## Staphylococcus aureus adhE Aldehyde-alcohol dehydrogenase

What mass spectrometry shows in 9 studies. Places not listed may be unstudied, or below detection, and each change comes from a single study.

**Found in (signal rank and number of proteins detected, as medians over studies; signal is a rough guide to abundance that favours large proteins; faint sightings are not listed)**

cultured cells | #620 of 1500 (7 studies, 230 to 920)

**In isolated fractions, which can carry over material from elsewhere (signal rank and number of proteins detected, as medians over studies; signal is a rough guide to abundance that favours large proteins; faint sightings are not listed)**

cultured cells, cytoplasm | #120 of 730 (1 study)
cultured cells, cell surface | #120 of 560 (1 study)

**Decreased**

500 µM 2,2-dipyridyl (6 h) vs untreated [Staphylococcus aureus USA300 LAC wild-type cells grown in TSB]: 34-fold (n=3)
growth on bovine serum vs growth on BHI [Staphylococcus aureus JE2 (MRSA) cultures grown on agar]: 160-fold (n=5)
growth in milk vs growth on BHI [Staphylococcus aureus JE2 (MRSA) cultures grown on agar]: 52-fold (n=5)